## rps13, Small ribosomal subunit protein uS15, Schizosaccharomyces pombe [P28189]

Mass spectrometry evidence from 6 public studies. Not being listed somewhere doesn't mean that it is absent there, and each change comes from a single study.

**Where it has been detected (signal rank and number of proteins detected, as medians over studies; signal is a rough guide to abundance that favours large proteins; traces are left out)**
* cultured cells [no. 96 of 1800 (4 studies, 61 to 410)]

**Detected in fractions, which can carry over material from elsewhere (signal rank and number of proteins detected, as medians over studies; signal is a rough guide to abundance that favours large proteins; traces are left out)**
* cultured cells, culture medium [no. 780 of 2800 (1 study)]

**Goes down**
* phosphate-free medium for 4 h vs before starvation — Schizosaccharomyces pombe whole-cell lysates — 1.5-fold
* phosphate-free medium for 8 h vs before starvation — Schizosaccharomyces pombe whole-cell lysates — 2.6-fold
* phosphate-free medium for 12 h vs before starvation — Schizosaccharomyces pombe whole-cell lysates — 3.3-fold
* phosphate-free medium for 24 h vs before starvation — Schizosaccharomyces pombe whole-cell lysates — 4.5-fold